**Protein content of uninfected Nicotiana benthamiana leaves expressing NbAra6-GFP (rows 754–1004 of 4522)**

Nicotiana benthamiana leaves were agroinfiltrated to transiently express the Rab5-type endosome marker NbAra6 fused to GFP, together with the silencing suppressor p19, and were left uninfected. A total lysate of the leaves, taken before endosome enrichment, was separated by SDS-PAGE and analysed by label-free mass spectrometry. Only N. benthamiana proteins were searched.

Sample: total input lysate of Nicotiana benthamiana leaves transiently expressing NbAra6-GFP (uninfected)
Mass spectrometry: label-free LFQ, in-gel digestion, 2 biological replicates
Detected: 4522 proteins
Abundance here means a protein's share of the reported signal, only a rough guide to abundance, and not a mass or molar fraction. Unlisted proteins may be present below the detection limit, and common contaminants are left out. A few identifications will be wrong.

| id | name | amount (%) | detected in |
| --- | --- | --- | --- |
| NbE05063558.1 | plastoglobulin-1, chloroplastic-like (XP_016497558.1) | 0.013 | 2/2 |
| NbD003111.1 | NADH dehydrogenase subunit I (plastid) (NP_054561.1) | 0.013 | 2/2 |
| NbD006194.1 | protein LOW PSII ACCUMULATION 3, chloroplastic-like (XP_016477127.1) | 0.013 | 2/2 |
| NbD029894.1 | uncharacterized protein LOC107817015 (XP_016498264.1) | 0.013 | 2/2 |
| NbD012500.1 | 10 kDa chaperonin-like (XP_016483824.1) | 0.013 | 2/2 |
| NbD019974.1 | sorbitol dehydrogenase (XP_016448243.1) | 0.013 | 2/2 |
| NbD032838.1 | alpha-soluble NSF attachment protein isoform X1 (XP_016499763.1) | 0.013 | 2/2 |
| NbD000252.1 | CASP-like protein PIMP1 (XP_019224783.1) | 0.013 | 2/2 |
| NbD027112.1 | uncharacterized protein LOC109239933 (XP_019262084.1) | 0.013 | 2/2 |
| NbD032065.1 | probable voltage-gated potassium channel subunit beta (XP_019262513.1) | 0.013 | 2/2 |
| NbD033030.1 | histone H4-like (XP_019250598.1) | 0.013 | 2/2 |
| NbD019341.1 | D-glycerate 3-kinase, chloroplastic (XP_019252258.1) | 0.012 | 2/2 |
| NbD013286.1 | thioredoxin H-type 1-like (XP_016468113.1) | 0.012 | 2/2 |
| NbD045163.2 | low-temperature-induced cysteine proteinase-like (XP_009775102.1) | 0.012 | 2/2 |
| NbD012081.1 | mitochondrial outer membrane protein porin of 36 kDa (XP_016444852.1) | 0.012 | 2/2 |
| NbD032193.1 | peptidyl-prolyl cis-trans isomerase CYP26-2, chloroplastic (XP_019244124.1) | 0.012 | 2/2 |
| NbD045419.1 | NADP-dependent malic enzyme-like (XP_016502034.1) | 0.012 | 2/2 |
| NbD043700.1 | 40S ribosomal protein S27-2 (XP_019266881.1) | 0.012 | 2/2 |
| NbD038081.1 | D-3-phosphoglycerate dehydrogenase 1, chloroplastic-like (XP_019244078.1) | 0.012 | 2/2 |
| NbD037314.1 | probable plastid-lipid-associated protein 13, chloroplastic (XP_016434404.1) | 0.012 | 2/2 |
| NbD030889.1 | fasciclin-like arabinogalactan protein 1 (XP_019245660.1) | 0.012 | 2/2 |
| NbD014129.1 | Partial, cytochrome b-c1 complex subunit Rieske-3, mitochondrial (XP_009793814.1) | 0.012 | 2/2 |
| NbD052880.1 | hypothetical protein NitaMp042 (mitochondrion) (YP_173388.1) | 0.012 | 2/2 |
| NbD036934.1 | protein CutA, chloroplastic-like (XP_016499240.1) | 0.012 | 2/2 |
| NbD030474.1 | fatty-acid-binding protein 3, chloroplastic (XP_019249623.1) | 0.012 | 2/2 |
| NbE03059562.1 | early nodulin-like protein 2 (XP_016449436.1) | 0.012 | 2/2 |
| NbD006688.1 | nuclear transport factor 2-like (XP_019236968.1) | 0.012 | 2/2 |
| NbE03060082.1 | photosynthetic NDH subunit of lumenal location 4, chloroplastic (XP_019248381.1) | 0.012 | 2/2 |
| NbD053060.1 | elongation factor 1-alpha-like isoform X4 (XP_016492903.1) | 0.012 | 2/2 |
| NbD016400.1 | photosystem I reaction center subunit III, chloroplastic-like (XP_019231973.1) | 0.012 | 1/2 |
| NbD005033.1 | uncharacterized protein LOC107785981 (XP_016462902.1) | 0.012 | 2/2 |
| NbE03059085.1 | PDR-type ACB transporter (BAR94043.1) | 0.012 | 2/2 |
| NbD005008.1 | fasciclin-like arabinogalactan protein 8 (XP_019244732.1) | 0.012 | 2/2 |
| NbD045636.1 | 3-ketoacyl-CoA thiolase 2, peroxisomal (XP_019240792.1) | 0.012 | 2/2 |
| NbD047283.1 | uncharacterized protein LOC109243183 (XP_019265640.1) | 0.012 | 2/2 |
| NbD028931.1 | DNA-damage-repair/toleration protein DRT100-like (XP_009617306.1) | 0.012 | 2/2 |
| NbD051358.1 | proteasome subunit beta type-1-like (XP_016491078.1) | 0.012 | 2/2 |
| NbD011249.1 | fructose-1,6-bisphosphatase, chloroplastic-like (XP_019242936.1) | 0.012 | 2/2 |
| NbD048841.1 | succinate dehydrogenase subunit 5, mitochondrial-like (XP_016448102.1) | 0.012 | 2/2 |
| NbD010563.1 | uncharacterized protein LOC107784071 (XP_016460621.1) | 0.012 | 2/2 |
| NbD041839.1 | malate dehydrogenase, mitochondrial (XP_016468597.1) | 0.012 | 2/2 |
| NbD030112.1 | ATP-dependent Clp protease proteolytic subunit-related protein 1, chloroplastic (XP_019237930.1) | 0.012 | 2/2 |
| NbD018648.1 | glycine dehydrogenase (decarboxylating), mitochondrial (XP_009620998.1) | 0.012 | 2/2 |
| NbE44071661.1 | uncharacterized protein LOC107826763 (XP_016509275.1) | 0.012 | 2/2 |
| NbD015859.1 | uncharacterized protein LOC109227322 (XP_019247983.1) | 0.012 | 2/2 |
| NbD008394.1 | uncharacterized protein LOC109231007 (XP_019252071.1) | 0.012 | 2/2 |
| NbD043738.1 | alpha-1,4 glucan phosphorylase L-2 isozyme, chloroplastic/amyloplastic-like isoform X1 (XP_016507749.1) | 0.012 | 2/2 |
| NbE05067109.1 | epimerase family protein SDR39U1 homolog, chloroplastic (XP_019243441.1) | 0.012 | 2/2 |
| NbD045776.1 | 14-3-3-like protein B (XP_016511113.1) | 0.012 | 2/2 |
| NbD011638.1 | fructose-bisphosphate aldolase 3, chloroplastic-like (XP_019256772.1) | 0.012 | 2/2 |
| NbD009483.1 | glycine-rich RNA-binding protein 2, mitochondrial-like (XP_016479122.1) | 0.012 | 2/2 |
| NbD029930.1 | ornithine carbamoyltransferase, chloroplastic-like (XP_016463954.1) | 0.012 | 2/2 |
| NbD047944.1 | citrate synthase, mitochondrial (XP_009793713.1) | 0.012 | 2/2 |
| NbD029059.1 | hypersensitive-induced response protein 1-like isoform X1 (XP_016445844.1) | 0.012 | 2/2 |
| NbD029852.1 | uncharacterized protein LOC109224894 (XP_019245006.1) | 0.012 | 2/2 |
| NbD039376.1 | bifunctional L-3-cyanoalanine synthase/cysteine synthase 2, mitochondrial (XP_019265591.1) | 0.012 | 2/2 |
| NbD029897.1 | 60S acidic ribosomal protein P2A-like (XP_016445868.1) | 0.012 | 2/2 |
| NbD047961.1 | flagellar radial spoke protein 5-like isoform X1 (XP_016450697.1) | 0.012 | 2/2 |
| NbD008208.1 | S-adenosylmethionine carrier 1, chloroplastic/mitochondrial-like isoform X1 (XP_016507458.1) | 0.012 | 2/2 |
| NbE05066270.1 | cysteine proteinase inhibitor 5-like (XP_019246619.1) | 0.012 | 2/2 |
| NbD044728.1 | photosynthetic NDH subunit of subcomplex B 2, chloroplastic-like (XP_016453395.1) | 0.012 | 2/2 |
| NbD018030.1 | heterotrimeric G protein beta 1 subunit (ACR77528.1) | 0.012 | 2/2 |
| NbD012011.1 | peroxisomal (S)-2-hydroxy-acid oxidase (XP_019251654.1) | 0.011 | 2/2 |
| NbD023522.1 | 60S ribosomal protein L31 (XP_019235538.1) | 0.011 | 2/2 |
| NbD046625.1 | ubiquitin-conjugating enzyme E2 variant 1D (XP_019250503.1) | 0.011 | 2/2 |
| NbD014181.1 | osmotin-like protein (XP_016464905.1) | 0.011 | 2/2 |
| NbD036801.1 | adenine phosphoribosyltransferase 1-like (XP_019253222.1) | 0.011 | 2/2 |
| NbE03054927.1 | ATP sulfurylase 2-like (XP_016453634.1) | 0.011 | 2/2 |
| NbD028706.1 | signal recognition particle 54 kDa protein, chloroplastic (XP_019250854.1) | 0.011 | 2/2 |
| NbD032653.1 | thiosulfate/3-mercaptopyruvate sulfurtransferase 1, mitochondrial-like (XP_016492346.1) | 0.011 | 2/2 |
| NbD041064.1 | uncharacterized protein LOC104217660 (XP_009766264.1) | 0.011 | 2/2 |
| NbD006396.1 | 60S ribosomal protein L27-3-like (XP_019245314.1) | 0.011 | 2/2 |
| NbD013181.1 | lactoylglutathione lyase-like (XP_016438641.1) | 0.011 | 2/2 |
| NbD035095.1 | glutathione S-transferase-like (XP_016514601.1) | 0.011 | 2/2 |
| NbD004374.1 | Partial, ATP-dependent zinc metalloprotease FTSH 2, chloroplastic (XP_018624755.1) | 0.011 | 2/2 |
| NbD027074.1 | 5-epi-aristolochene synthase-like (XP_016460219.1) | 0.011 | 2/2 |
| NbD047939.1 | 2-methylene-furan-3-one reductase (XP_009762380.1) | 0.011 | 2/2 |
| NbD050345.1 | psbP domain-containing protein 2, chloroplastic isoform X2 (XP_019265538.1) | 0.011 | 2/2 |
| NbE03056433.1 | uncharacterized protein LOC109205840 (XP_019224140.1) | 0.011 | 2/2 |
| NbD020668.1 | gamma aminobutyrate transaminase 1, mitochondrial (XP_019230459.1) | 0.011 | 2/2 |
| NbD047256.1 | rubredoxin-like (XP_016452113.1) | 0.011 | 2/2 |
| NbD016395.1 | 14-3-3 protein 4 (XP_019254760.1) | 0.011 | 2/2 |
| NbD040420.1 | succinate--CoA ligase | 0.011 | 2/2 |
| NbD050162.1 | uncharacterized protein LOC109218600 (XP_019238525.1) | 0.011 | 2/2 |
| NbD031945.1 | adenylate kinase, chloroplastic (XP_019242945.1) | 0.011 | 2/2 |
| NbD052827.1 | glutathione S-transferase DHAR2-like (XP_016452737.1) | 0.011 | 2/2 |
| NbD029086.1 | S-formylglutathione hydrolase (XP_019238916.1) | 0.011 | 2/2 |
| NbD029458.1 | uncharacterized protein LOC109228912 (XP_019249720.1) | 0.011 | 2/2 |
| NbD034824.1 | uncharacterized protein LOC109207523 (XP_019226010.1) | 0.011 | 2/2 |
| NbD019834.1 | non-specific lipid-transfer protein 1-like (XP_016492293.1) | 0.011 | 2/2 |
| NbD022429.1 | cell division protein FtsZ homolog 1, chloroplastic-like (XP_019226802.1) | 0.011 | 2/2 |
| NbD016785.1 | psbP domain-containing protein 4, chloroplastic-like (XP_016464299.1) | 0.011 | 2/2 |
| NbD029235.1 | aspartate aminotransferase, chloroplastic (XP_019233633.1) | 0.011 | 2/2 |
| NbE44069864.1 | tropinone reductase homolog At5g06060-like (XP_019241242.1) | 0.011 | 2/2 |
| NbD020929.1 | 6,7-dimethyl-8-ribityllumazine synthase, chloroplastic-like (XP_009764059.1) | 0.011 | 2/2 |
| NbD040234.1 | 2-oxoglutarate dehydrogenase, mitochondrial-like (XP_016434140.1) | 0.011 | 2/2 |
| NbD047801.1 | chloroplastic lipocalin-like (XP_016482535.1) | 0.011 | 2/2 |
| NbD050769.1 | betaine aldehyde dehydrogenase, chloroplastic-like (XP_016448154.1) | 0.011 | 2/2 |
| NbD027122.1 | papain-like cysteine proteinase 6 (AQQ13385.1) | 0.011 | 2/2 |
| NbE05067444.1 | succinate--CoA ligase | 0.011 | 2/2 |
| NbD011805.1 | aquaporin PIP2-7-like (XP_016496195.1) | 0.011 | 2/2 |
| NbD044432.1 | glutathione S-transferase T1-like (XP_019264208.1) | 0.011 | 2/2 |
| NbD022947.1 | mitochondrial pyruvate carrier 4 (XP_019259837.1) | 0.011 | 2/2 |
| NbE05067153.1 | putative phosphatidylglycerol/phosphatidylinositol transfer protein DDB_G0282179 (XP_016456587.1) | 0.011 | 2/2 |
| NbD001227.1 | uncharacterized protein LOC107808814 (XP_016488865.1) | 0.011 | 2/2 |
| NbE44071915.1 | thioredoxin X, chloroplastic (XP_019261089.1) | 0.011 | 2/2 |
| NbD008799.1 | light-harvesting complex-like protein 3 isotype 1, chloroplastic (XP_019252478.1) | 0.011 | 2/2 |
| NbD009206.1 | haloalkane dehalogenase-like (XP_016454218.1) | 0.011 | 2/2 |
| NbD005513.1 |  | 0.011 | 2/2 |
| NbD017632.1 | ubiquitin-fold modifier 1 isoform X2 (XP_019265716.1) | 0.011 | 2/2 |
| NbD045125.1 | proteasome subunit alpha type-3-like (XP_016463909.1) | 0.011 | 2/2 |
| NbD048785.1 | uncharacterized abhydrolase domain-containing protein DDB_G0269086-like (XP_009803449.1) | 0.011 | 2/2 |
| NbD046667.1 | uncharacterized protein LOC107811196 (XP_016491566.1) | 0.01 | 2/2 |
| NbE03058575.1 | puromycin-sensitive aminopeptidase-like isoform X1 (XP_016495786.1) | 0.01 | 2/2 |
| NbD038490.1 | nascent polypeptide-associated complex subunit alpha-like protein 1 (XP_016501789.1) | 0.01 | 2/2 |
| NbD022738.1 | probable transaldolase (XP_009788658.1) | 0.01 | 2/2 |
| NbD014681.1 | pathogenesis-related protein STH-2-like (XP_019260778.1) | 0.01 | 2/2 |
| NbD016046.1 | 60S ribosomal protein L5-like (XP_016438102.1) | 0.01 | 2/2 |
| NbD044716.1 | uncharacterized protein LOC104241754 (XP_009794986.1) | 0.01 | 2/2 |
| NbD004089.1 | 50S ribosomal protein L19, chloroplastic-like (XP_009781001.1) | 0.01 | 2/2 |
| NbD001798.1 | translocase of chloroplast 34-like (XP_016457516.1) | 0.01 | 2/2 |
| NbD018639.1 | fructose-1,6-bisphosphatase, chloroplastic-like (XP_016501154.1) | 0.01 | 2/2 |
| NbD028765.1 | protein LHCP TRANSLOCATION DEFECT-like (XP_016457251.1) | 0.01 | 2/2 |
| NbD040741.1 | 3-oxoacyl-[acyl-carrier-protein] synthase I, chloroplastic-like (XP_016482312.1) | 0.01 | 2/2 |
| NbD020970.1 | chaperonin CPN60-2, mitochondrial-like (XP_016459196.1) | 0.01 | 2/2 |
| NbD021872.1 | uncharacterized protein LOC109241710 (XP_019264022.1) | 0.01 | 2/2 |
| NbD017944.1 | uncharacterized protein At4g28440-like (XP_016467100.1) | 0.01 | 2/2 |
| NbD025811.1 | uncharacterized protein LOC107761618 (XP_016435344.1) | 0.01 | 2/2 |
| NbD018131.1 | basic endochitinase (XP_019230966.1) | 0.01 | 2/2 |
| NbD007935.1 | aquaporin TIP2-1-like isoform X2 (XP_016462921.1) | 0.01 | 2/2 |
| NbE44071743.1 | chlorophyll a-b binding protein 50, chloroplastic (XP_016456390.1) | 0.01 | 2/2 |
| NbD011891.1 | uncharacterized protein LOC107777504 (XP_016453029.1) | 0.01 | 2/2 |
| NbD011077.1 | V-type proton ATPase subunit H-like (XP_019238822.1) | 0.01 | 2/2 |
| NbD014572.1 | beta-xylosidase/alpha-L-arabinofuranosidase 2-like (XP_016497975.1) | 0.01 | 2/2 |
| NbD040344.1 | dihydrolipoyl dehydrogenase 2, chloroplastic-like (XP_016458638.1) | 0.01 | 2/2 |
| NbD005237.1 | photosynthetic NDH subunit of lumenal location 3, chloroplastic-like (XP_016445648.1) | 0.01 | 2/2 |
| NbE03055120.1 | ferredoxin--NADP reductase, root-type isozyme, chloroplastic-like (XP_016476660.1) | 0.01 | 2/2 |
| NbD021464.1 | thioredoxin-like 3-1, chloroplastic (XP_016481869.1) | 0.01 | 2/2 |
| NbD029244.1 | NAD(P)H-quinone oxidoreductase subunit M, chloroplastic-like (XP_016511660.1) | 0.01 | 2/2 |
| NbD037606.1 | adenine phosphoribosyltransferase 3-like isoform X1 (XP_016464035.1) | 0.01 | 2/2 |
| NbD018627.1 | 60S ribosomal protein L28-1-like (XP_019266983.1) | 0.01 | 2/2 |
| NbD009282.1 | mitochondrial-processing peptidase subunit alpha-like (XP_019245878.1) | 0.01 | 2/2 |
| NbD021260.1 | aconitate hydratase, cytoplasmic-like (XP_019227938.1) | 0.01 | 2/2 |
| NbD027489.1 | 26S proteasome non-ATPase regulatory subunit 7 homolog A (XP_016497233.1) | 0.01 | 2/2 |
| NbD021317.1 | probable mannitol dehydrogenase (XP_009623569.1) | 0.01 | 2/2 |
| NbD027951.1 | acyl carrier protein 1, chloroplastic-like (XP_016465423.1) | 0.01 | 2/2 |
| NbD017866.1 | annexin D1-like (XP_019266422.1) | 0.01 | 2/2 |
| NbD014907.1 | indole-3-glycerol phosphate synthase, chloroplastic-like (XP_009795959.1) | 0.01 | 2/2 |
| NbD040551.1 | 60S ribosomal protein L7-2 (XP_019262847.1) | 0.01 | 2/2 |
| NbD015710.1 | malate dehydrogenase, glyoxysomal-like (XP_009790667.1) | 0.01 | 2/2 |
| NbD010866.1 | eukaryotic translation initiation factor 3 subunit I-like isoform X1 (XP_016515077.1) | 0.01 | 2/2 |
| NbD005865.1 | fructose-bisphosphate aldolase, cytoplasmic isozyme 1 isoform X1 (XP_016454392.1) | 0.01 | 2/2 |
| NbD004407.1 | probable protein disulfide-isomerase A6 (XP_016486857.1) | 0.0099 | 2/2 |
| NbD006124.1 | peptidyl-prolyl cis-trans isomerase FKBP18, chloroplastic-like (XP_016473403.1) | 0.0099 | 2/2 |
| NbE05063541.1 | thylakoid lumenal 29 kDa protein, chloroplastic (XP_016473265.1) | 0.0099 | 2/2 |
| NbD043187.1 | uncharacterized protein LOC109231095 isoform X1 (XP_019252197.1) | 0.0098 | 2/2 |
| NbD011354.1 | uncharacterized protein At2g34160-like (XP_019236219.1) | 0.0098 | 2/2 |
| NbD036721.1 | 50S ribosomal protein L13, chloroplastic (XP_009786256.1) | 0.0098 | 2/2 |
| NbD002914.1 | photosystem II 5 kDa protein, chloroplastic-like (XP_019223888.1) | 0.0098 | 1/2 |
| NbD045751.1 | glutathione S-transferase U9-like (XP_016503244.1) | 0.0098 | 2/2 |
| NbD052446.1 | photosystem I chlorophyll a/b-binding protein 5, chloroplastic-like (XP_016450586.1) | 0.0097 | 2/2 |
| NbE05063379.1 | gamma carbonic anhydrase 1, mitochondrial-like (XP_009612501.1) | 0.0097 | 2/2 |
| NbE03061895.1 | Partial, 30S ribosomal protein S20, chloroplastic-like (XP_009789256.1) | 0.0097 | 2/2 |
| NbD033114.1 | triose phosphate/phosphate translocator, chloroplastic-like (XP_016434083.1) | 0.0097 | 2/2 |
| NbD030599.1 | endo-1,3/1,4-beta-D-glucanase-like (XP_009788741.1) | 0.0097 | 2/2 |
| NbD034396.1 | adenylate kinase 4-like (XP_019264479.1) | 0.0097 | 2/2 |
| NbD043492.1 | putative lactoylglutathione lyase (XP_019267740.1) | 0.0096 | 2/2 |
| NbD008802.1 | ATP-dependent Clp protease proteolytic subunit-related protein 4, chloroplastic (XP_019252492.1) | 0.0096 | 2/2 |
| NbE03055596.1 | alcohol dehydrogenase class-3-like (XP_016452957.1) | 0.0096 | 2/2 |
| NbD049576.1 | threonine synthase, chloroplastic (XP_016483088.1) | 0.0095 | 2/2 |
| NbD014989.1 | 60S ribosomal protein L6-like (XP_019245444.1) | 0.0095 | 2/2 |
| NbE44072729.1 | glutamate decarboxylase (XP_016476602.1) | 0.0095 | 2/2 |
| NbD050361.1 | probable mitochondrial-processing peptidase subunit beta, mitochondrial (XP_016474030.1) | 0.0095 | 2/2 |
| NbD022944.1 | 60S ribosomal protein L6-like isoform X1 (XP_009772155.1) | 0.0094 | 2/2 |
| NbD048677.1 | villin-3-like (XP_019252006.1) | 0.0094 | 2/2 |
| NbE44070929.1 | uncharacterized protein LOC107795119 (XP_016473190.1) | 0.0094 | 2/2 |
| NbD026141.1 | 30S ribosomal protein S1, chloroplastic (XP_019253254.1) | 0.0094 | 2/2 |
| NbD036995.1 | beta-D-xylosidase 1 isoform X1 (XP_009804070.1) | 0.0094 | 2/2 |
| NbE03055170.1 | uncharacterized oxidoreductase At1g06690, chloroplastic (XP_009757611.1) | 0.0094 | 2/2 |
| NbE44070369.1 | thylakoid lumenal 16.5 kDa protein, chloroplastic (XP_009758338.1) | 0.0094 | 2/2 |
| NbE05063564.1 | protein disulfide-isomerase-like (XP_018631719.1) | 0.0093 | 2/2 |
| NbD026998.1 | plasma membrane ATPase 4 (XP_016474816.1) | 0.0093 | 2/2 |
| NbD035858.1 | 2-C-methyl-D-erythritol 2,4-cyclodiphosphate synthase, chloroplastic isoform X2 (XP_009758087.1) | 0.0093 | 2/2 |
| NbE05064542.1 | ATP-dependent Clp protease proteolytic subunit (plastid) (NP_054525.1) | 0.0093 | 2/2 |
| NbD045087.1 | peptidyl-prolyl cis-trans isomerase FKBP15-1-like (XP_016461444.1) | 0.0092 | 2/2 |
| NbE44070727.1 | photosystem II 5 kDa protein, chloroplastic-like (XP_019223888.1) | 0.0092 | 1/2 |
| NbE05065766.1 | dihydrolipoyllysine-residue acetyltransferase component 4 of pyruvate dehydrogenase complex, chloroplastic-like (XP_016438830.1) | 0.0092 | 2/2 |
| NbD014144.1 | DNA repair RAD52-like protein 2, chloroplastic (XP_019229554.1) | 0.0092 | 2/2 |
| NbD045171.1 | patellin-3-like (XP_009617344.1) | 0.0092 | 2/2 |
| NbD001620.1 | NADH dehydrogenase [ubiquinone] 1 alpha subcomplex subunit 6-like (XP_009804879.1) | 0.0092 | 2/2 |
| NbD017089.1 | 60S ribosomal protein L8 (XP_016475073.1) | 0.0091 | 2/2 |
| NbD038758.1 | cytochrome b-c1 complex subunit 6-like (XP_019249965.1) | 0.0091 | 2/2 |
| NbD034762.1 | isopentenyl-diphosphate Delta-isomerase I (XP_016488563.1) | 0.0091 | 2/2 |
| NbD004162.1 | ran-binding protein 1 homolog c-like (XP_019230640.1) | 0.0091 | 2/2 |
| NbD042540.1 | remorin-like (XP_019237468.1) | 0.0091 | 2/2 |
| NbE03054261.1 | cytochrome c oxidase subunit 6a, mitochondrial-like isoform X2 (XP_019254801.1) | 0.0091 | 2/2 |
| NbE03057996.1 | LL-diaminopimelate aminotransferase, chloroplastic (XP_019253297.1) | 0.0091 | 2/2 |
| NbD030151.1 | uncharacterized protein LOC109231312 (XP_019252486.1) | 0.0091 | 2/2 |
| NbD003290.1 | calreticulin (XP_019242768.1) | 0.009 | 2/2 |
| NbE03061821.1 | glycine-rich protein 3-like (XP_016510175.1) | 0.009 | 2/2 |
| NbD052966.1 | protein FLUORESCENT IN BLUE LIGHT, chloroplastic-like (XP_016470766.1) | 0.009 | 2/2 |
| NbD019055.1 | histone H3.3 (XP_019262398.1) | 0.009 | 1/2 |
| NbE03057264.1 | protein COFACTOR ASSEMBLY OF COMPLEX C SUBUNIT B CCB1, chloroplastic-like (XP_016507972.1) | 0.009 | 2/2 |
| NbD032494.1 | uncharacterized protein LOC107784179 (XP_016460748.1) | 0.009 | 2/2 |
| NbD036526.1 | peroxiredoxin Q, chloroplastic-like (XP_019249207.1) | 0.009 | 2/2 |
| NbD038554.1 | succinate dehydrogenase subunit 6, mitochondrial-like (XP_019267656.1) | 0.009 | 2/2 |
| NbD030351.1 | uncharacterized protein LOC104244399 (XP_009798111.1) | 0.0089 | 2/2 |
| NbD018988.1 | probable plastid-lipid-associated protein 6, chloroplastic (XP_009802070.1) | 0.0089 | 2/2 |
| NbD040286.1 | proliferating cell nuclear antigen-like (XP_016453999.1) | 0.0089 | 2/2 |
| NbD043986.1 | 1-aminocyclopropane-1-carboxylate oxidase-like (XP_016474281.1) | 0.0089 | 2/2 |
| NbD011968.1 | temperature-induced lipocalin-1-like (XP_019258784.1) | 0.0089 | 2/2 |
| NbD014713.1 | NADH dehydrogenase [ubiquinone] 1 alpha subcomplex subunit 13-B (XP_019253725.1) | 0.0089 | 2/2 |
| NbD005296.1 | aldo-keto reductase family 4 member C10-like isoform X1 (XP_016441555.1) | 0.0089 | 2/2 |
| NbD045466.1 | psbP domain-containing protein 1, chloroplastic-like (XP_016468910.1) | 0.0089 | 2/2 |
| NbD024597.1 | triosephosphate isomerase, cytosolic (XP_019224789.1) | 0.0089 | 2/2 |
| NbD019712.1 | 60S ribosomal protein L30-like (XP_019226899.1) | 0.0088 | 2/2 |
| NbE05066384.1 | enoyl-[acyl-carrier-protein] reductase | 0.0088 | 2/2 |
| NbD010573.1 | prostamide/prostaglandin F synthase-like (XP_016456673.1) | 0.0088 | 2/2 |
| NbD014051.1 | 40S ribosomal protein S27-2 (XP_019266881.1) | 0.0088 | 2/2 |
| NbE03060203.1 | heat shock 70 kDa protein 15-like (XP_019237219.1) | 0.0088 | 2/2 |
| NbD040189.1 | DEAD-box ATP-dependent RNA helicase 56-like isoform X1 (XP_019236214.1) | 0.0087 | 2/2 |
| NbD006056.1 | 2-C-methyl-D-erythritol 4-phosphate cytidylyltransferase, chloroplastic (XP_019230922.1) | 0.0087 | 2/2 |
| NbD049414.1 | ATP-dependent Clp protease proteolytic subunit-related protein 3, chloroplastic (XP_009782460.1) | 0.0087 | 2/2 |
| NbE05065213.1 | phosphoprotein ECPP44-like (XP_019227404.1) | 0.0087 | 2/2 |
| NbE03057825.1 | bifunctional aspartokinase/homoserine dehydrogenase, chloroplastic-like (XP_019266143.1) | 0.0087 | 2/2 |
| NbD021753.1 | succinate dehydrogenase subunit 7A, mitochondrial (XP_016476761.1) | 0.0087 | 2/2 |
| NbD007854.1 | UPF0603 protein At1g54780, chloroplastic (XP_019230003.1) | 0.0086 | 2/2 |
| NbD027300.1 | uroporphyrinogen decarboxylase 1, chloroplastic-like (XP_016479184.1) | 0.0086 | 2/2 |
| NbD020037.1 | probable steroid-binding protein 3 (XP_019252606.1) | 0.0086 | 2/2 |
| NbE03058749.1 | probable carboxylesterase 17 (XP_019241733.1) | 0.0086 | 2/2 |
| NbD052015.1 | universal stress protein PHOS34-like (XP_019238982.1) | 0.0086 | 2/2 |
| NbD030751.1 | proteasome subunit beta type-5-like (XP_016508647.1) | 0.0086 | 2/2 |
| NbD030007.1 | secoisolariciresinol dehydrogenase-like (XP_009776711.1) | 0.0086 | 2/2 |
| NbE03057844.1 | cell division protein FtsZ homolog 2-2, chloroplastic-like (XP_016459062.1) | 0.0086 | 2/2 |
| NbD001486.1 | 5-methylthioadenosine/S-adenosylhomocysteine nucleosidase 2 (XP_009799362.1) | 0.0085 | 2/2 |
| NbD029667.1 | glutaredoxin-C4 (XP_019229247.1) | 0.0085 | 2/2 |
| NbE03055088.1 | formate--tetrahydrofolate ligase (XP_019227859.1) | 0.0085 | 2/2 |
| NbD014026.1 | Partial, glutathione S-transferase DHAR3, chloroplastic (XP_016448497.1) | 0.0085 | 2/2 |
| NbE44072342.1 | staphylococcal nuclease domain-containing protein 1 isoform X2 (XP_009775778.1) | 0.0085 | 2/2 |
| NbD039428.1 | L-galactose dehydrogenase (XP_019232952.1) | 0.0084 | 2/2 |
| NbD052459.1 | outer envelope pore protein 24A, chloroplastic-like (XP_016468543.1) | 0.0084 | 2/2 |
| NbE03060855.1 | protein TIC 62, chloroplastic isoform X1 (XP_009804191.1) | 0.0084 | 2/2 |
| NbD047578.1 | kirola-like (XP_009612232.1) | 0.0084 | 2/2 |
| NbD049612.1 | titin (XP_009767626.1) | 0.0084 | 2/2 |
| NbD049796.1 | long chain acyl-CoA synthetase 4-like (XP_009780452.1) | 0.0084 | 2/2 |
| NbD038781.1 | serine--glyoxylate aminotransferase-like (XP_016509943.1) | 0.0084 | 2/2 |
| NbD024818.1 | glycine--tRNA ligase 1, mitochondrial-like (XP_009780577.1) | 0.0084 | 2/2 |
| NbD052482.1 | phosphoenolpyruvate carboxylase (XP_016512961.1) | 0.0084 | 2/2 |
| NbD025863.1 | PRA1 family protein F2-like (XP_016469996.1) | 0.0083 | 2/2 |
| NbD050412.1 | delta-aminolevulinic acid dehydratase, chloroplastic-like (XP_016477063.1) | 0.0083 | 2/2 |
| NbD030612.1 | coatomer subunit gamma-like (XP_019250109.1) | 0.0083 | 2/2 |